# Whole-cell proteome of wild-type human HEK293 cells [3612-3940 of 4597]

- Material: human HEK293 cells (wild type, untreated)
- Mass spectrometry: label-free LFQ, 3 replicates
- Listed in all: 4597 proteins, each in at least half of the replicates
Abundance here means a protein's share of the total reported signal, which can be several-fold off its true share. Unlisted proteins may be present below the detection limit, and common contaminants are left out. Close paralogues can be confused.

Rank	Symbol	Protein	Share (ppm)	Found in
3612	TCF25	Ribosome quality control complex subunit TCF25	9.8	3/3
3613	VASP	Vasodilator-stimulated phosphoprotein	9.8	3/3
3614	MPG	DNA-3-methyladenine glycosylase	9.8	3/3
3615	NABP2/NABP1	SOSS complex subunit B1	9.8	3/3
3616	INCENP	Inner centromere protein	9.8	3/3
3617	TMEM205	Transmembrane protein 205	9.7	3/3
3618	NDUFA2	NADH dehydrogenase [ubiquinone] 1 alpha subcomplex subunit 2	9.7	2/3
3619	MRPL40	Large ribosomal subunit protein mL40	9.7	2/3
3620	MPZL1	Myelin protein zero-like protein 1	9.7	3/3
3621	VPS35L	VPS35 endosomal protein-sorting factor-like	9.7	3/3
3622	MTMR9	Myotubularin-related protein 9	9.7	3/3
3623	CCNH	Cyclin-H	9.7	3/3
3624	GLE1	mRNA export factor GLE1	9.7	3/3
3625	ZZEF1	Zinc finger ZZ-type and EF-hand domain-containing protein 1	9.6	3/3
3626	ETNK1	Ethanolamine kinase 1	9.6	3/3
3627	MTARC1	Mitochondrial amidoxime-reducing component 1	9.6	3/3
3628	LAMTOR2	Ragulator complex protein LAMTOR2	9.6	3/3
3629	GRPEL2	GrpE protein homolog 2, mitochondrial	9.6	3/3
3630	ATP11C	Phospholipid-transporting ATPase IG	9.6	3/3
3631	PPM1A	Protein phosphatase 1A	9.6	3/3
3632	GON7	EKC/KEOPS complex subunit GON7	9.6	2/3
3633	GRK2	Beta-adrenergic receptor kinase 1	9.6	3/3
3634	CTDSPL2	CTD small phosphatase-like protein 2	9.6	3/3
3635	RAB34	Ras-related protein Rab-34	9.5	3/3
3636	RBM7	RNA-binding protein 7	9.5	3/3
3637	ZNHIT2	Zinc finger HIT domain-containing protein 2	9.5	3/3
3638	TFDP1	Transcription factor Dp-1	9.5	2/3
3639	METTL14	N(6)-adenosine-methyltransferase non-catalytic subunit METTL14	9.5	3/3
3640	ZNF428	Zinc finger protein 428	9.5	3/3
3641	SMNDC1	Survival of motor neuron-related-splicing factor 30	9.5	2/3
3642	GET4	Golgi to ER traffic protein 4 homolog	9.4	3/3
3643	EIF1B	Eukaryotic translation initiation factor 1b	9.4	2/3
3644	ELOVL5	Very long chain fatty acid elongase 5	9.4	3/3
3645	PHF14	PHD finger protein 14	9.4	3/3
3646	RAP2C	Ras-related protein Rap-2c	9.4	2/3
3647	MLLT1	Protein ENL	9.4	3/3
3648	PDK3	[Pyruvate dehydrogenase (acetyl-transferring)] kinase isozyme 3, mitochondrial	9.4	3/3
3649	STX5	Syntaxin-5	9.3	3/3
3650	ZNF346	Zinc finger protein 346	9.3	3/3
3651	RHOG	Rho-related GTP-binding protein RhoG	9.3	3/3
3652	DNAJC19	Mitochondrial import inner membrane translocase subunit TIM14	9.3	3/3
3653	GPALPP1	GPALPP motifs-containing protein 1	9.3	3/3
3654	PPT2	Lysosomal thioesterase PPT2	9.3	2/3
3655	CAVIN1	Caveolae-associated protein 1	9.3	3/3
3656	GATB	Glutamyl-tRNA(Gln) amidotransferase subunit B, mitochondrial	9.3	3/3
3657	YIF1B	Protein YIF1B	9.3	3/3
3658	TRAPPC1	Trafficking protein particle complex subunit 1	9.3	3/3
3659	UBE2R2	Ubiquitin-conjugating enzyme E2 R2	9.2	3/3
3660	DMD	Dystrophin	9.2	3/3
3661	STAT5B	Signal transducer and activator of transcription 5B	9.2	3/3
3662	PRUNE1	Exopolyphosphatase PRUNE1	9.2	3/3
3663	TTC5	Tetratricopeptide repeat protein 5	9.2	3/3
3664	PIK3C2A	Phosphatidylinositol 4-phosphate 3-kinase C2 domain-containing subunit alpha	9.2	3/3
3665	SYNJ2BP	Synaptojanin-2-binding protein	9.2	3/3
3666	KDM2A	Lysine-specific demethylase 2A	9.1	3/3
3667	MRPL33	Large ribosomal subunit protein bL33m	9.1	3/3
3668	RBP1	Retinol-binding protein 1	9.1	3/3
3669	SMC6	Structural maintenance of chromosomes protein 6	9.1	3/3
3670	NT5C3B	7-methylguanosine phosphate-specific 5'-nucleotidase	9.1	3/3
3671	ACTMAP	Actin maturation protease	9	3/3
3672	NT5DC3	5'-nucleotidase domain-containing protein 3	9	3/3
3673	PUM2	Pumilio homolog 2	9	3/3
3674	NCOR1	Nuclear receptor corepressor 1	9	3/3
3675	RAB13	Ras-related protein Rab-13	9	3/3
3676	PPP1R9B	Neurabin-2	9	3/3
3677	AP1S2	AP-1 complex subunit sigma-2	9	3/3
3678	KATNA1	Katanin p60 ATPase-containing subunit A1	8.9	3/3
3679	BABAM1	BRISC and BRCA1-A complex member 1	8.9	3/3
3680	PSMG4	Proteasome assembly chaperone 4	8.9	2/3
3681	KIAA1143	Uncharacterized protein KIAA1143	8.9	3/3
3682	FYN	Tyrosine-protein kinase Fyn	8.9	3/3
3683	HMGCL	Hydroxymethylglutaryl-CoA lyase, mitochondrial	8.9	3/3
3684	ITGA2	Integrin alpha-2	8.9	3/3
3685	DPH6	Diphthine--ammonia ligase	8.9	2/3
3686	BPHL	Serine hydrolase BPHL	8.9	3/3
3687	SMARCA1	SWI/SNF-related matrix-associated actin-dependent regulator of chromatin subfamily A member 1	8.9	3/3
3688	FHL3	Four and a half LIM domains protein 3	8.9	3/3
3689	ANAPC4	Anaphase-promoting complex subunit 4	8.9	3/3
3690	SQLE	Squalene monooxygenase	8.9	3/3
3691	PTPN2	Tyrosine-protein phosphatase non-receptor type 2	8.9	3/3
3692	VPS13A	Intermembrane lipid transfer protein VPS13A	8.9	3/3
3693	FHOD1	FH1/FH2 domain-containing protein 1	8.9	3/3
3694	TMX4	Thioredoxin-related transmembrane protein 4	8.9	3/3
3695	KHDC4	KH homology domain-containing protein 4	8.8	3/3
3696	PODXL2	Podocalyxin-like protein 2	8.8	3/3
3697	LZTFL1	Leucine zipper transcription factor-like protein 1	8.8	3/3
3698	F11R	Junctional adhesion molecule A	8.8	3/3
3699	TOMM6	Mitochondrial import receptor subunit TOM6 homolog	8.8	3/3
3700	NFXL1	NF-X1-type zinc finger protein NFXL1	8.8	3/3
3701	AGPAT5	1-acyl-sn-glycerol-3-phosphate acyltransferase epsilon	8.8	3/3
3702	TMED1	Transmembrane emp24 domain-containing protein 1	8.8	3/3
3703	TMF1	TATA element modulatory factor	8.8	3/3
3704	YBEY	Endoribonuclease YbeY	8.8	2/3
3705	ABI2	Abl interactor 2	8.7	3/3
3706	MICOS13	MICOS complex subunit MIC13	8.7	2/3
3707	RETSAT	All-trans-retinol 13,14-reductase	8.7	3/3
3708	NDUFAF1	Complex I intermediate-associated protein 30, mitochondrial	8.7	3/3
3709	DERL1	Derlin-1	8.7	3/3
3710	EPHA7	Ephrin type-A receptor 7	8.7	3/3
3711	PAAF1	Proteasomal ATPase-associated factor 1	8.7	3/3
3712	TIMM21	Mitochondrial import inner membrane translocase subunit Tim21	8.7	3/3
3713	LYRM4	LYR motif-containing protein 4	8.6	3/3
3714	DNASE2	Deoxyribonuclease-2-alpha	8.6	3/3
3715	LCMT2	tRNA wybutosine-synthesizing protein 4	8.6	3/3
3716	GDPD1	Lysophospholipase D GDPD1	8.6	3/3
3717	PIK3C3	Phosphatidylinositol 3-kinase catalytic subunit type 3	8.6	3/3
3718	FTSJ1	tRNA (cytidine(32)/guanosine(34)-2'-O)-methyltransferase	8.5	3/3
3719	NEU1	Sialidase-1	8.5	3/3
3720	APLP2	Amyloid beta precursor like protein 2	8.5	3/3
3721	SUDS3	Sin3 histone deacetylase corepressor complex component SDS3	8.5	3/3
3722	NKAP	NF-kappa-B-activating protein	8.5	3/3
3723	BPNT2	Golgi-resident adenosine 3',5'-bisphosphate 3'-phosphatase	8.5	2/3
3724	ACSF2	Medium-chain acyl-CoA ligase ACSF2, mitochondrial	8.5	3/3
3725	ABHD12	Lysophosphatidylserine lipase ABHD12	8.5	3/3
3726	IKBKB	Inhibitor of nuclear factor kappa-B kinase subunit beta	8.4	3/3
3727	EYA3	Protein phosphatase EYA3	8.4	3/3
3728	MAEA	E3 ubiquitin-protein transferase MAEA	8.4	3/3
3729	NDUFAF7	Protein arginine methyltransferase NDUFAF7, mitochondrial	8.4	3/3
3730	TERF2	Telomeric repeat-binding factor 2	8.4	3/3
3731	ACSF3	Malonate--CoA ligase ACSF3, mitochondrial	8.4	3/3
3732	ZNF451	E3 SUMO-protein ligase ZNF451	8.4	3/3
3733	ELAVL2/ELAVL4	ELAV-like protein 2	8.4	3/3
3734	MAPRE3	Microtubule-associated protein RP/EB family member 3	8.4	3/3
3735	NCBP3	Nuclear cap-binding protein subunit 3	8.4	3/3
3736	TMEM65	Transmembrane protein 65	8.4	3/3
3737	GAN	Gigaxonin	8.4	2/3
3738	NFU1	NFU1 iron-sulfur cluster scaffold homolog, mitochondrial	8.3	3/3
3739	OSGEPL1	tRNA N6-adenosine threonylcarbamoyltransferase, mitochondrial	8.3	3/3
3740	PDCD2	Programmed cell death protein 2	8.3	3/3
3741	NBN	Nibrin	8.3	3/3
3742	ADGRE5	Adhesion G protein-coupled receptor E5	8.3	3/3
3743	EP300	Histone acetyltransferase p300	8.3	3/3
3744	ERCC2	General transcription and DNA repair factor IIH helicase subunit XPD	8.3	2/3
3745	MED23	Mediator of RNA polymerase II transcription subunit 23	8.3	3/3
3746	COQ8B	Atypical kinase COQ8B, mitochondrial	8.2	3/3
3747	CTU1	Cytoplasmic tRNA 2-thiolation protein 1	8.2	3/3
3748	STX18	Syntaxin-18	8.2	3/3
3749	NCS1	Neuronal calcium sensor 1	8.2	3/3
3750	EMC6	ER membrane protein complex subunit 6	8.2	3/3
3751	GPATCH1	G patch domain-containing protein 1	8.2	3/3
3752	AP1S1	AP-1 complex subunit sigma-1A	8.2	3/3
3753	FBXO3	F-box only protein 3	8.2	3/3
3754	TOP3B	DNA topoisomerase 3-beta-1	8.2	3/3
3755	UBL7	Ubiquitin-like protein 7	8.2	3/3
3756	MPP2	MAGUK p55 subfamily member 2	8.2	3/3
3757	ZGPAT	Zinc finger CCCH-type with G patch domain-containing protein	8.2	2/3
3758	ARL8A	ADP-ribosylation factor-like protein 8A	8.2	2/3
3759	MAP3K7	Mitogen-activated protein kinase kinase kinase 7	8.1	3/3
3760	TAF9B/TAF9	Transcription initiation factor TFIID subunit 9B	8.1	3/3
3761	CLGN	Calmegin	8.1	3/3
3762	RABGEF1	Rab5 GDP/GTP exchange factor	8.1	3/3
3763	SS18	Protein SSXT	8.1	3/3
3764	RASAL2	Ras GTPase-activating protein nGAP	8.1	3/3
3765	MVK	Mevalonate kinase	8.1	3/3
3766	SNX17	Sorting nexin-17	8.1	3/3
3767	PEX11B	Peroxisomal membrane protein 11B	8.1	3/3
3768	SCRN2	Secernin-2	8.1	3/3
3769	GPC4	Glypican-4	8.1	3/3
3770	SMG1	Serine/threonine-protein kinase SMG1	8.1	3/3
3771	GOLPH3L	Golgi phosphoprotein 3-like	8.1	3/3
3772	RARS2	Probable arginine--tRNA ligase, mitochondrial	8.1	3/3
3773	WDFY1	WD repeat and FYVE domain-containing protein 1	8.1	3/3
3774	PISD	Phosphatidylserine decarboxylase proenzyme, mitochondrial	8.1	3/3
3775	SEC24D	Protein transport protein Sec24D	8.1	3/3
3776	MGAT2	Alpha-1,6-mannosyl-glycoprotein 2-beta-N-acetylglucosaminyltransferase	8.1	3/3
3777	PCYT2	Ethanolamine-phosphate cytidylyltransferase	8	2/3
3778	COG1	Conserved oligomeric Golgi complex subunit 1	8	3/3
3779	NFATC2IP	NFATC2-interacting protein	8	3/3
3780	VPS72	Vacuolar protein sorting-associated protein 72 homolog	8	3/3
3781	NUDT16	U8 snoRNA-decapping enzyme	8	3/3
3782	CRBN	Protein cereblon	8	3/3
3783	ARFGAP1	ADP-ribosylation factor GTPase-activating protein 1	8	3/3
3784	ENPP4	Bis(5'-adenosyl)-triphosphatase ENPP4	8	3/3
3785	SFXN4	Sideroflexin-4	8	2/3
3786	JMJD4	2-oxoglutarate and iron-dependent oxygenase JMJD4	8	3/3
3787	COG8	Conserved oligomeric Golgi complex subunit 8	8	3/3
3788	DNAJC5	DnaJ homolog subfamily C member 5	7.9	3/3
3789	DESI1	Desumoylating isopeptidase 1	7.9	2/3
3790	ABR	Active breakpoint cluster region-related protein	7.9	2/3
3791	IQGAP3	Ras GTPase-activating-like protein IQGAP3	7.9	3/3
3792	ARHGAP5	Rho GTPase-activating protein 5	7.9	3/3
3793	CTDP1	RNA polymerase II subunit A C-terminal domain phosphatase	7.9	3/3
3794	ANAPC10	Anaphase-promoting complex subunit 10	7.9	3/3
3795	SNX18	Sorting nexin-18	7.9	3/3
3796	UBXN6	UBX domain-containing protein 6	7.9	3/3
3797	CLK3	Dual specificity protein kinase CLK3	7.9	2/3
3798	KIFC1	Kinesin-like protein KIFC1	7.8	3/3
3799	PDZD11	PDZ domain-containing protein 11	7.8	3/3
3800	VHL	von Hippel-Lindau disease tumor suppressor	7.8	3/3
3801	WIPF2	WAS/WASL-interacting protein family member 2	7.8	3/3
3802	RAB23	Ras-related protein Rab-23	7.8	3/3
3803	TTI1	TELO2-interacting protein 1 homolog	7.8	3/3
3804	CSNK1G3/CSNK1G2	Casein kinase I isoform gamma-3	7.8	3/3
3805	NFKBIB	NF-kappa-B inhibitor beta	7.8	3/3
3806	TMEM14C	Transmembrane protein 14C	7.8	2/3
3807	CCZ1/CCZ1B	Vacuolar fusion protein CCZ1 homolog	7.8	3/3
3808	UXT	Protein UXT	7.8	3/3
3809	MFF	Mitochondrial fission factor	7.8	3/3
3810	VPS28	Vacuolar protein sorting-associated protein 28 homolog	7.8	3/3
3811	TAPBP	Tapasin	7.7	3/3
3812	MCM3AP	Germinal-center associated nuclear protein	7.7	3/3
3813	FUCA1	Tissue alpha-L-fucosidase	7.7	3/3
3814	SLC30A7	Zinc transporter 7	7.7	3/3
3815	NOL12	Nucleolar protein 12	7.7	3/3
3816	CTSZ	Cathepsin Z	7.7	3/3
3817	POP4	Ribonuclease P protein subunit p29	7.7	3/3
3818	TFB1M	Dimethyladenosine transferase 1, mitochondrial	7.7	3/3
3819	TXNRD2	Thioredoxin reductase 2, mitochondrial	7.7	2/3
3820	SH3BGRL2	SH3 domain-binding glutamic acid-rich-like protein 2	7.7	3/3
3821	ZYG11B	Protein zyg-11 homolog B	7.7	3/3
3822	MID1IP1	Mid1-interacting protein 1	7.7	3/3
3823	MED14	Mediator of RNA polymerase II transcription subunit 14	7.7	3/3
3824	MSTO1	Protein misato homolog 1	7.7	3/3
3825	COMMD9	COMM domain-containing protein 9	7.7	3/3
3826	DENND10/DENND10P1	DENN domain-containing protein 10	7.6	3/3
3827	TACC1	Transforming acidic coiled-coil-containing protein 1	7.6	3/3
3828	MZT1	Mitotic-spindle organizing protein 1	7.6	3/3
3829	H1-0	Histone H1.0	7.6	2/3
3830	PALD1	Paladin	7.6	3/3
3831	HSPA2	Heat shock-related 70 kDa protein 2	7.6	3/3
3832	ATG2B	Autophagy-related protein 2 homolog B	7.6	3/3
3833	ACTR8	Actin-related protein 8	7.6	3/3
3834	PTCD1	Pentatricopeptide repeat-containing protein 1, mitochondrial	7.6	3/3
3835	SORT1	Sortilin	7.6	3/3
3836	PDK1	[Pyruvate dehydrogenase (acetyl-transferring)] kinase isozyme 1, mitochondrial	7.6	3/3
3837	POP7	Ribonuclease P protein subunit p20	7.5	2/3
3838	AP1G2	AP-1 complex subunit gamma-like 2	7.5	3/3
3839	DUS1L	tRNA-dihydrouridine(16/17) synthase [NAD(P)(+)]-like	7.5	3/3
3840	RPUSD3	Mitochondrial mRNA pseudouridine synthase RPUSD3	7.5	3/3
3841	BCKDK	Branched-chain alpha-ketoacid dehydrogenase kinase	7.5	3/3
3842	RAB39A	Ras-related protein Rab-39A	7.5	2/3
3843	RAB12	Ras-related protein Rab-12	7.5	3/3
3844	ARL2BP	ADP-ribosylation factor-like protein 2-binding protein	7.5	3/3
3845	MVB12A	Multivesicular body subunit 12A	7.5	3/3
3846	GTF2H3	General transcription factor IIH subunit 3	7.5	3/3
3847	ALG1	Chitobiosyldiphosphodolichol beta-mannosyltransferase	7.5	3/3
3848	WARS2	Tryptophan--tRNA ligase, mitochondrial	7.5	3/3
3849	MT-ND5	NADH-ubiquinone oxidoreductase chain 5	7.5	3/3
3850	TRABD	TraB domain-containing protein	7.5	3/3
3851	UBAC2	Ubiquitin-associated domain-containing protein 2	7.5	3/3
3852	RPIA	Ribose-5-phosphate isomerase	7.5	2/3
3853	MBLAC2	Acyl-coenzyme A thioesterase MBLAC2	7.4	3/3
3854	STIM1	Stromal interaction molecule 1	7.4	3/3
3855	USP3	Ubiquitin carboxyl-terminal hydrolase 3	7.4	3/3
3856	MCCC1	Methylcrotonoyl-CoA carboxylase subunit alpha, mitochondrial	7.4	3/3
3857	NHEJ1	Non-homologous end-joining factor 1	7.4	3/3
3858	IGF1R	Insulin-like growth factor 1 receptor	7.4	3/3
3859	TRAPPC4	Trafficking protein particle complex subunit 4	7.4	3/3
3860	YPEL5	Protein yippee-like 5	7.4	3/3
3861	COG4	Conserved oligomeric Golgi complex subunit 4	7.4	3/3
3862	TP53BP2	Apoptosis-stimulating of p53 protein 2	7.3	2/3
3863	HAUS7	HAUS augmin-like complex subunit 7	7.3	3/3
3864	POLB	DNA polymerase beta	7.3	3/3
3865	RNF14	E3 ubiquitin-protein ligase RNF14	7.3	3/3
3866	YEATS4	YEATS domain-containing protein 4	7.3	3/3
3867	CIT	Citron Rho-interacting kinase	7.3	3/3
3868	SDE2	Splicing regulator SDE2	7.3	3/3
3869	GPATCH8	G patch domain-containing protein 8	7.2	3/3
3870	CC2D1B	Coiled-coil and C2 domain-containing protein 1B	7.2	3/3
3871	FSAF1	40S small subunit processome assembly factor 1	7.2	3/3
3872	ZNF146	Zinc finger protein OZF	7.2	3/3
3873	TOX4	TOX high mobility group box family member 4	7.2	3/3
3874	IER3IP1	Immediate early response 3-interacting protein 1	7.2	2/3
3875	ADO	2-aminoethanethiol dioxygenase	7.2	3/3
3876	TIPIN	TIMELESS-interacting protein	7.2	3/3
3877	LRCH3	DISP complex protein LRCH3	7.2	2/3
3878	MICU2	Calcium uptake protein 2, mitochondrial	7.2	3/3
3879	DNAJB12	DnaJ homolog subfamily B member 12	7.1	3/3
3880	TOM1	Target of Myb1 membrane trafficking protein	7.1	3/3
3881	ZFPL1	Zinc finger protein-like 1	7.1	3/3
3882	NRDE2	Nuclear exosome regulator NRDE2	7.1	3/3
3883	NSMCE3	Non-structural maintenance of chromosomes element 3 homolog	7.1	3/3
3884	ARHGAP35	Rho GTPase-activating protein 35	7.1	3/3
3885	GOLGA2	Golgin subfamily A member 2	7.1	3/3
3886	INTS7	Integrator complex subunit 7	7.1	3/3
3887	SZRD1	SUZ RNA-binding domain-containing	7.1	2/3
3888	RPS6KA5	Ribosomal protein S6 kinase alpha-5	7.1	3/3
3889	GPX1	Glutathione peroxidase 1	7.1	3/3
3890	ACBD5	Acyl-CoA-binding domain-containing protein 5	7	3/3
3891	ERO1B	ERO1-like protein beta	7	3/3
3892	ARAF	Serine/threonine-protein kinase A-Raf	7	3/3
3893	FCF1	rRNA-processing protein FCF1 homolog	7	3/3
3894	ANKS1A	Ankyrin repeat and SAM domain-containing protein 1A	7	3/3
3895	UQCC6	Ubiquinol-cytochrome c reductase complex assembly factor 6	7	2/3
3896	HEATR5B	HEAT repeat-containing protein 5B	7	3/3
3897	TSC22D3	TSC22 domain family protein 3	7	3/3
3898	RWDD4	RWD domain-containing protein 4	7	3/3
3899	PTDSS1	Phosphatidylserine synthase 1	7	3/3
3900	TNFRSF10B	Tumor necrosis factor receptor superfamily member 10B	7	3/3
3901	UBR2	E3 ubiquitin-protein ligase UBR2	7	2/3
3902	AHCYL2	Adenosylhomocysteinase 3	7	3/3
3903	CRMP1	Dihydropyrimidinase-related protein 1	7	3/3
3904	PCCA	Propionyl-CoA carboxylase alpha chain, mitochondrial	6.9	3/3
3905	HSCB	Iron-sulfur cluster co-chaperone protein HscB	6.9	3/3
3906	LRRC8A	Volume-regulated anion channel subunit LRRC8A	6.9	3/3
3907	RNF121	E3 ubiquitin ligase RNF121	6.9	2/3
3908	ZNF507	Zinc finger protein 507	6.9	2/3
3909	PYCR3	Pyrroline-5-carboxylate reductase 3	6.9	3/3
3910	CBL	E3 ubiquitin-protein ligase CBL	6.9	3/3
3911	NR2F2/NR2F1	COUP transcription factor 2	6.9	3/3
3912	RNF213	E3 ubiquitin-protein ligase RNF213	6.8	3/3
3913	STOM	Stomatin	6.8	3/3
3914	EIF4EBP1	Eukaryotic translation initiation factor 4E-binding protein 1	6.8	2/3
3915	NRP1	Neuropilin-1	6.8	3/3
3916	PCYOX1L	Prenylcysteine oxidase 1-like	6.8	3/3
3917	PEX5	Peroxisomal targeting signal 1 receptor	6.8	3/3
3918	SELENOO	Protein adenylyltransferase SelO, mitochondrial	6.8	3/3
3919	HIP1	Huntingtin-interacting protein 1	6.8	3/3
3920	MRPL54	Large ribosomal subunit protein mL54	6.8	2/3
3921	USP13	Ubiquitin carboxyl-terminal hydrolase 13	6.8	3/3
3922	MRPL35	Large ribosomal subunit protein bL35m	6.8	2/3
3923	NR2C2AP	Nuclear receptor 2C2-associated protein	6.8	3/3
3924	HMMR	Hyaluronan mediated motility receptor	6.7	2/3
3925	ASF1A	Histone chaperone ASF1A	6.7	3/3
3926	COQ6	Ubiquinone biosynthesis monooxygenase COQ6, mitochondrial	6.7	3/3
3927	PLA2G4A	Cytosolic phospholipase A2	6.7	3/3
3928	KNOP1	Lysine-rich nucleolar protein 1	6.7	3/3
3929	HERC4	Probable E3 ubiquitin-protein ligase HERC4	6.7	3/3
3930	MYO5A	Unconventional myosin-Va	6.7	3/3
3931	ANK2	Ankyrin-2	6.7	3/3
3932	TLE5	TLE family member 5	6.6	3/3
3933	TTYH3	Protein tweety homolog 3	6.6	3/3
3934	ARHGAP8	Rho GTPase-activating protein 8	6.6	3/3
3935	GTPBP6	Putative GTP-binding protein 6	6.6	3/3
3936	GTPBP3	5-taurinomethyluridine-[tRNA] synthase subunit GTPB3, mitochondrial	6.6	3/3
3937	RBM6	RNA-binding protein 6	6.6	3/3
3938	COQ7	NADPH-dependent 3-demethoxyubiquinone 3-hydroxylase, mitochondrial	6.6	3/3
3939	CDC42BPB	Serine/threonine-protein kinase MRCK beta	6.6	3/3
3940	ROCK1	Rho-associated protein kinase 1	6.6	2/3